vtg7, Vitellogenin 7 precursor, Danio rerio

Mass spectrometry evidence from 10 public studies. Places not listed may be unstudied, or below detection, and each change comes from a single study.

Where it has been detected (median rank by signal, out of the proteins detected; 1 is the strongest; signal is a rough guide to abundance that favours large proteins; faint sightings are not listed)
- embryo [#10 of 1000 (2 studies, 6 to 14)]
- heart [#80 of 1200 (1 study)]
- atrium [#240 of 5300 (1 study)]
- ventricle [#420 of 5000 (1 study)]
- endothelial cells [#290 of 2000 (1 study)]
- heart atrium [#260 of 830 (1 study)]
- eye [#610 of 1700 (2 studies, 170 to 1000)]
- liver [#1200 of 5200 (1 study)]
- larval trunk [#4000 of 5700 (1 study)]